## Rv0079 (Dormancy associated translation inhibitor), Mycobacterium tuberculosis [P9WMA9]

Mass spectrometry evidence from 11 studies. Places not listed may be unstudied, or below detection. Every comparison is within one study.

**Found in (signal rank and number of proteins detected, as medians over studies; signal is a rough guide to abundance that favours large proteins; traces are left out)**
cultured cells	rank 610 of 2000 (11 studies, middle half 220 to 690)

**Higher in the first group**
Mycobacterium tuberculosis H37Rv cultured in Middlebrook 7H9 broth; DETA/NO (20 h) vs untreated: 2.3-fold (n=3)

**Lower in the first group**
Mycobacterium tuberculosis H37Ra cells grown in 7H9 medium with OADC; corramycin (0.125x MIC, 5 d) vs DMSO: 2-fold (n=4)
cell lysate of Mycobacterium tuberculosis clinical isolate S169 cultures; acid stress pH 4.5 vs pH 6.5: 11-fold (n=3)